**Akkermansia muciniphila leuS (Leucine--tRNA ligase)**

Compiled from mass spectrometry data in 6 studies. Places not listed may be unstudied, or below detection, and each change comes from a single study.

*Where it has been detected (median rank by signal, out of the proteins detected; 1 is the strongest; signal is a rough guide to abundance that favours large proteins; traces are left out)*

cultured cells  #240 of 1400 (4 studies, 49 to 600)
feces (Mus musculus with Bacteroides caecimuris with Akkermansia muciniphila)  #2300 of 3900 (1 study)

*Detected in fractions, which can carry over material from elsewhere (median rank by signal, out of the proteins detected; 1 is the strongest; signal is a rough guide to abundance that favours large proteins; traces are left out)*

cultured cells, EV-free supernatant  #170 of 1000 (1 study)
cultured cells, extracellular vesicles  #270 of 1200 (1 study)

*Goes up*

added Akkermansia muciniphila vs Bacteroides caecimuris alone, in control mice, in feces of gnotobiotic mice colonized with Bacteroides caecimuris: quantified only in wild type, +Akkermansia (n=6)
added Akkermansia muciniphila vs Bacteroides caecimuris alone, in Hsp60-deleted mice, in feces of gnotobiotic mice colonized with Bacteroides caecimuris: quantified only in Hsp60 deletion, +Akkermansia (n=6)

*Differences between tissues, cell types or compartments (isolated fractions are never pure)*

extracellular vesicles vs EV-free supernatant, in secreted fractions of Akkermansia muciniphila culture medium: 3.1x lower (n=3)